== HexCer 18:1;O3/28:0;O ==

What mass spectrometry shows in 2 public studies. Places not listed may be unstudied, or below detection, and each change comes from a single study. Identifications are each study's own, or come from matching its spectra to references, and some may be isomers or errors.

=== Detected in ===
  aerial parts (Arabidopsis thaliana) [1 study]
  fruit (Fragaria x ananassa) [1 study]
  aerial parts (Oryza sativa) [1 study]
  aerial parts (Solanum melongena) [1 study]